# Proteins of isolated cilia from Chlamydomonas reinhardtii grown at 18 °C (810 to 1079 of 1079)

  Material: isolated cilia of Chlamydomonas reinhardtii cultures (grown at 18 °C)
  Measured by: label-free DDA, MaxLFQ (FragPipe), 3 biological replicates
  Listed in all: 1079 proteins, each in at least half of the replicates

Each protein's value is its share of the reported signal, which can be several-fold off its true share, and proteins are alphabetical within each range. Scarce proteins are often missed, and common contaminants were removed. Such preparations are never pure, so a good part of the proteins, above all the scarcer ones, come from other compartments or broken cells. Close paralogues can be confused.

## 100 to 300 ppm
gene_name,description
CAH1,Carbonic anhydrase 1
CFAP99,Cilia- and flagella-associated protein 99
CHLRE_01g005050v5,Golgi apparatus protein 1
CHLRE_01g009800v5,Uncharacterized protein
CHLRE_01g016150v5,ADP-ribosylglycohydrolase
CHLRE_01g018750v5,Uncharacterized protein
CHLRE_01g036800v5,Kinesin-like protein
CHLRE_01g040850v5,EF-hand domain-containing protein
CHLRE_01g047750v5,60S ribosomal protein L18a
CHLRE_01g048950v5,Uridine 5'-monophosphate synthase
CHLRE_01g054500v5,"NAD(P) transhydrogenase, mitochondrial"
CHLRE_01g069837v5,Cyclic nucleotide-binding domain-containing protein
CHLRE_02g079550v5,Dynamin-related GTPase
CHLRE_02g081550v5,Adenylate kinase isoenzyme 6 homolog
CHLRE_02g087950v5,methionine--tRNA ligase
CHLRE_02g091100v5,Ribosomal protein L15
CHLRE_02g094450v5,Pherophorin domain-containing protein
CHLRE_02g097227v5,Uncharacterized protein
CHLRE_02g103800v5,TIR domain-containing protein
CHLRE_02g106600v5,Small ribosomal subunit protein eS19
CHLRE_02g143250v5,Isopropylmalate dehydrogenase-like domain-containing protein
CHLRE_03g144607v5,EF-hand domain-containing protein
CHLRE_03g164250v5,Protein kinase domain-containing protein
CHLRE_03g166050v5,Uncharacterized protein
CHLRE_03g169750v5,Uncharacterized protein
CHLRE_03g170450v5,CR019 protein
CHLRE_03g172000v5,3-oxoacyl-[acyl-carrier-protein] reductase
CHLRE_03g176250v5,V-type proton ATPase subunit
CHLRE_03g190100v5,Eukaryotic translation initiation factor 3 subunit B
CHLRE_03g203850v5,sulfate adenylyltransferase
CHLRE_04g214502v5,UDP-glucose 4-epimerase
CHLRE_04g228550v5,Uncharacterized protein
CHLRE_05g233650v5,PAS domain-containing protein
CHLRE_05g238280v5,Flagellar associated protein
CHLRE_05g239500v5,Uncharacterized protein
CHLRE_05g242000v5,Mg-protoporphyrin IX chelatase
CHLRE_06g250100v5,Uncharacterized protein
CHLRE_06g265100v5,ABC transporter domain-containing protein
CHLRE_06g268650v5,Flagellar associated protein
CHLRE_06g275950v5,Uncharacterized protein
CHLRE_06g278167v5,Uncharacterized protein
CHLRE_06g279150v5,aspartate--tRNA ligase
CHLRE_06g279400v5,Carboxypeptidase
CHLRE_06g285900v5,Flagellar associated protein
CHLRE_06g294950v5,Uncharacterized protein
CHLRE_06g299650v5,ATP-dependent Clp protease proteolytic subunit
CHLRE_06g303400v5,EML-like second beta-propeller domain-containing protein
CHLRE_06g306850v5,RNA helicase
CHLRE_06g309951v5,C-type lectin domain-containing protein
CHLRE_07g321400v5,Uncharacterized protein
CHLRE_07g325736v5,Plastid lipid-associated protein/fibrillin conserved domain-containing protein
CHLRE_07g338050v5,Uncharacterized protein
CHLRE_07g339150v5,Uncharacterized protein
CHLRE_07g343700v5,dihydrolipoyllysine-residue succinyltransferase
CHLRE_07g354650v5,Cyclic nucleotide-binding domain-containing protein
CHLRE_07g354850v5,Uncharacterized protein
CHLRE_07g356850v5,UspA domain-containing protein
CHLRE_09g386758v5,Acetolactate synthase
CHLRE_09g394450v5,RanBD1 domain-containing protein
CHLRE_09g401886v5,"Cytochrome c peroxidase, mitochondrial"
CHLRE_09g416150v5,Mitochondrial NADH:ubiquinone oxidoreductase 19 kDa subunit
CHLRE_09g416350v5,Uncharacterized protein
CHLRE_10g419950v5,SAM domain-containing protein
CHLRE_10g423600v5,Uncharacterized protein
CHLRE_10g424000v5,Uncharacterized protein
CHLRE_10g437000v5,YHYH domain-containing protein
CHLRE_10g443250v5,T-complex protein 1 subunit gamma
CHLRE_10g443750v5,Uncharacterized protein
CHLRE_11g476750v5,"Ferredoxin--NADP reductase, chloroplastic"
CHLRE_11g481500v5,Uncharacterized protein
CHLRE_12g485800v5,AAA+ ATPase domain-containing protein
CHLRE_12g495850v5,3-oxoacyl-[acyl-carrier-protein] reductase
CHLRE_12g497300v5,Rhodanese domain-containing protein
CHLRE_12g497450v5,Flagellar associated protein
CHLRE_12g512750v5,Nephrocystin 3-like N-terminal domain-containing protein
CHLRE_12g514650v5,non-specific serine/threonine protein kinase
CHLRE_12g520650v5,Tubby C-terminal domain-containing protein
CHLRE_12g529651v5,60S ribosomal protein L7a
CHLRE_12g532550v5,60S ribosomal protein L13a
CHLRE_12g534050v5,Uncharacterized protein
CHLRE_12g535851v5,Uncharacterized protein
CHLRE_12g535950v5,Uncharacterized protein
CHLRE_12g537100v5,valine--tRNA ligase
CHLRE_12g537200v5,"2-oxoglutarate dehydrogenase, mitochondrial"
CHLRE_12g538850v5,EF-hand domain-containing protein
CHLRE_12g544100v5,Uncharacterized protein
CHLRE_12g549000v5,Pherophorin domain-containing protein
CHLRE_14g612000v5,Protein kinase domain-containing protein
CHLRE_14g630100v5,60S ribosomal protein L13
CHLRE_15g639100v5,Uncharacterized protein
CHLRE_15g643600v5,Iron-sulfur cluster assembly protein
CHLRE_16g650550v5,Nucleoside diphosphate kinase
CHLRE_16g661100v5,non-specific serine/threonine protein kinase
CHLRE_16g669000v5,Uncharacterized protein
CHLRE_16g678213v5,Palmitoyl-protein thioesterase 1
CHLRE_16g693500v5,Hydroxyproline-rich cell wall protein
CHLRE_16g693600v5,Hydroxyproline-rich cell wall protein
CHLRE_16g696000v5,Uncharacterized protein
CHLRE_17g696700v5,Pherophorin domain-containing protein
CHLRE_17g701650v5,60S ribosomal protein L27
CHLRE_17g702250v5,Uncharacterized protein
CHLRE_17g725200v5,MDR-like ABC transporter
CHLRE_17g732300v5,Galactokinase
CHLRE_17g742450v5,glutathione transferase
CHLRE_18g749847v5,Dihydrolipoyl dehydrogenase
Cre03.g800412_4532.1.p,
Cre07.g336950_4532.1.p,
Cre12.g539000_4532.1.p,
Cre14.g801644_4532.1.p,
Cre17.g734612_4532.1.p,
CreCp.g802318_4532.1.p,
IFT74,Intraflagellar transport protein 74
petC,"Cytochrome b6-f complex iron-sulfur subunit, chloroplastic"
ppa2,Soluble inorganic pyrophosphatase 2
YPTC6,Ras-related protein YPTC6

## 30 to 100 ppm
gene,protein_name
CHLRE_01g000600v5,NLE domain-containing protein
CHLRE_01g004300v5,Asparagine synthetase [glutamine-hydrolyzing]
CHLRE_01g015600v5,TOG domain-containing protein
CHLRE_01g021500v5,Choline transporter-like protein
CHLRE_01g026600v5,Uncharacterized protein
CHLRE_01g027800v5,V-type proton ATPase subunit H
CHLRE_01g036700v5,Protein kinase domain-containing protein
CHLRE_01g039300v5,Polyadenylate-binding protein
CHLRE_01g041500v5,Uncharacterized protein
CHLRE_01g043800v5,Uncharacterized protein
CHLRE_01g045150v5,PhoD-like phosphatase domain-containing protein
CHLRE_01g053288v5,RNA 3'-terminal-phosphate cyclase (ATP)
CHLRE_02g073200v5,Threonine dehydratase
CHLRE_02g075700v5,Ribosomal protein L19
CHLRE_02g079700v5,aspartate carbamoyltransferase
CHLRE_02g083065v5,Aminopeptidase P N-terminal domain-containing protein
CHLRE_02g086600v5,Uncharacterized protein
CHLRE_02g088000v5,Prohibitin
CHLRE_02g095137v5,pyruvate dehydrogenase (NADP(+))
CHLRE_02g101350v5,Ribosomal protein
CHLRE_02g105300v5,Uncharacterized protein
CHLRE_02g105400v5,protein-tyrosine-phosphatase
CHLRE_02g110050v5,Uncharacterized protein
CHLRE_02g117050v5,Protein kinase domain-containing protein
CHLRE_02g143350v5,Phosphodiesterase
CHLRE_02g146600v5,MHD domain-containing protein
CHLRE_03g144544v5,Uncharacterized protein
CHLRE_03g151650v5,Uncharacterized protein
CHLRE_03g168150v5,Protein kinase domain-containing protein
CHLRE_03g168450v5,CCT-theta
CHLRE_03g171800v5,Uncharacterized protein
CHLRE_03g174250v5,Leucine-rich repeat-containing protein 51
CHLRE_03g175400v5,Glucose-6-phosphate isomerase
CHLRE_03g177053v5,TATA-binding protein interacting (TIP20) domain-containing protein
CHLRE_03g181100v5,Uncharacterized protein
CHLRE_03g198200v5,"1,3-beta-glucan synthase"
CHLRE_03g199647v5,RNA helicase
CHLRE_03g201200v5,Uncharacterized protein
CHLRE_03g201776v5,RWD domain-containing protein
CHLRE_04g213250v5,Uncharacterized protein
CHLRE_04g215850v5,Importin subunit alpha
CHLRE_04g217550v5,Eukaryotic translation initiation factor 3 subunit C
CHLRE_04g219450v5,Rieske domain-containing protein
CHLRE_04g231222v5,SRCR domain-containing protein
CHLRE_05g234639v5,T-complex protein 1 subunit delta
CHLRE_05g239450v5,Tyrosine specific protein phosphatases domain-containing protein
CHLRE_05g241900v5,Uncharacterized protein
CHLRE_05g243451v5,Maf-like protein
CHLRE_05g245700v5,Heterokaryon incompatibility domain-containing protein
CHLRE_06g252150v5,Haloacid dehalogenase-like hydrolase
CHLRE_06g254850v5,C2 domain-containing protein
CHLRE_06g260950v5,Uncharacterized protein
CHLRE_06g262850v5,Uncharacterized protein
CHLRE_06g263200v5,Uncharacterized protein
CHLRE_06g278210v5,"phosphoglucomutase (alpha-D-glucose-1,6-bisphosphate-dependent)"
CHLRE_06g278221v5,Uncharacterized protein
CHLRE_06g301050v5,ADP-ribosylation factor-like protein 13B
CHLRE_06g304300v5,Proteasome endopeptidase complex
CHLRE_06g309900v5,Tyrosine-protein kinase ephrin type A/B receptor-like domain-containing protein
CHLRE_06g310750v5,Coatomer subunit gamma
CHLRE_07g324600v5,AP complex subunit sigma
CHLRE_07g334300v5,Ion transport domain-containing protein
CHLRE_07g335300v5,3-oxoacyl-[acyl-carrier-protein] synthase
CHLRE_07g340350v5,Uncharacterized protein
CHLRE_07g344600v5,D-3-phosphoglycerate dehydrogenase
CHLRE_07g345150v5,Alpha-tubulin N-acetyltransferase
CHLRE_07g351850v5,N-acetyltransferase domain-containing protein
CHLRE_08g361200v5,Uncharacterized protein
CHLRE_08g367950v5,Cyclic nucleotide-binding domain-containing protein
CHLRE_09g390986v5,Aminoacyl-transfer RNA synthetases class-II family profile domain-containing protein
CHLRE_09g396438v5,Uncharacterized protein
CHLRE_09g400850v5,Uncharacterized protein
CHLRE_09g408200v5,Uncharacterized protein
CHLRE_09g410600v5,protein-serine/threonine phosphatase
CHLRE_09g411900v5,Serine hydroxymethyltransferase
CHLRE_09g417200v5,Uncharacterized protein
CHLRE_10g431150v5,Centrosomal protein of 104 kDa
CHLRE_10g432770v5,Uncharacterized protein
CHLRE_10g439100v5,T-complex protein 1 subunit alpha
CHLRE_10g439750v5,Uncharacterized protein
CHLRE_10g440050v5,NAD-dependent epimerase/dehydratase domain-containing protein
CHLRE_10g441400v5,Nop domain-containing protein
CHLRE_10g443050v5,procollagen-proline 4-dioxygenase
CHLRE_10g444000v5,Uncharacterized protein
CHLRE_10g452450v5,Uncharacterized protein
CHLRE_10g452950v5,TRP-like ion channel
CHLRE_11g467580v5,Uncharacterized protein
CHLRE_11g467739v5,TRAF3-interacting protein 1
CHLRE_11g468900v5,Uncharacterized protein
CHLRE_11g474950v5,Uncharacterized protein
CHLRE_11g475150v5,Uncharacterized protein
CHLRE_11g477850v5,Uncharacterized protein
CHLRE_11g481600v5,Pherophorin domain-containing protein
CHLRE_12g485950v5,JmjC domain-containing protein
CHLRE_12g488850v5,Clathrin adaptor alpha/beta/gamma-adaptin appendage Ig-like subdomain domain-containing protein
CHLRE_12g489250v5,Uncharacterized protein
CHLRE_12g490000v5,S1 motif domain-containing protein
CHLRE_12g508100v5,Uncharacterized protein
CHLRE_12g514500v5,Small ribosomal subunit protein uS17 N-terminal domain-containing protein
CHLRE_12g518900v5,NADP-dependent oxidoreductase domain-containing protein
CHLRE_12g519100v5,acetyl-CoA carboxytransferase
CHLRE_12g522200v5,Uncharacterized protein
CHLRE_12g523300v5,Dolichyl-diphosphooligosaccharide--protein glycosyltransferase subunit 1
CHLRE_12g529150v5,protein-serine/threonine phosphatase
CHLRE_12g539100v5,RNA helicase
CHLRE_12g540050v5,Cyclic nucleotide-binding domain-containing protein
CHLRE_12g543500v5,PGG domain-containing protein
CHLRE_12g546050v5,1-deoxy-D-xylulose-5-phosphate reductoisomerase
CHLRE_13g562450v5,Importin N-terminal domain-containing protein
CHLRE_13g563700v5,Nephrocystin 3-like N-terminal domain-containing protein
CHLRE_13g564250v5,Eukaryotic translation initiation factor 3 subunit A
CHLRE_13g565850v5,Coatomer subunit alpha
CHLRE_13g604650v5,Peptidase M24 domain-containing protein
CHLRE_14g609202v5,EF-hand domain-containing protein
CHLRE_14g613800v5,Uncharacterized protein
CHLRE_14g619166v5,non-specific serine/threonine protein kinase
CHLRE_14g623350v5,Uncharacterized protein
CHLRE_14g626466v5,Protein kinase domain-containing protein
CHLRE_15g640000v5,Uncharacterized protein
CHLRE_15g641451v5,Uncharacterized protein
CHLRE_16g650450v5,Uncharacterized protein
CHLRE_16g657350v5,Uncharacterized protein
CHLRE_16g658650v5,Myosin heavy chain
CHLRE_16g665250v5,Thylakoid membrane protein
CHLRE_16g665364v5,Gliding motility related CaM kinase
CHLRE_16g675000v5,Tetrapyrrole biosynthesis uroporphyrinogen III synthase domain-containing protein
CHLRE_16g680944v5,CP-type G domain-containing protein
CHLRE_16g683550v5,Methionine synthase reductase
CHLRE_16g684650v5,Uncharacterized protein
CHLRE_16g687350v5,Acyl-coenzyme A oxidase
CHLRE_16g689647v5,Argonaute-like protein
CHLRE_16g690991v5,EF-1-gamma C-terminal domain-containing protein
CHLRE_16g692901v5,CobW C-terminal domain-containing protein
CHLRE_17g697450v5,Eukaryotic translation initiation factor 3 subunit L
CHLRE_17g718500v5,Peptidase M11 gametolysin domain-containing protein
CHLRE_17g725550v5,glucose-6-phosphate dehydrogenase (NADP(+))
CHLRE_17g731500v5,Right handed beta helix domain-containing protein
CHLRE_17g734516v5,Uncharacterized protein
CHLRE_18g750047v5,Uncharacterized protein
CHLRE_19g750197v5,Kinesin motor domain-containing protein
CHLRE_19g750547v5,NADH:ubiquinone reductase (non-electrogenic)
Cre03.g199800_4532.1.p,
Cre06.g272900_4532.1.p,
Cre06.g800703_4532.1.p,
Cre10.g452900_4532.1.p,
Cre12.g483700_4532.1.p,
Cre23.g802172_4532.1.p,
CreCp.g802271_4532.1.p,
CreCp.g802299_4532.1.p,
CreCp.g802304_4532.1.p,
CreCp.g802310_4532.1.p,

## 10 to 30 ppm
symbol,description
CHLRE_06g259100v5,Uncharacterized protein
CHLRE_12g542700v5,Uncharacterized protein
CHLRE_14g627950v5,3-oxo-5-alpha-steroid 4-dehydrogenase C-terminal domain-containing protein
CHLRE_17g734548v5,"pyruvate, phosphate dikinase"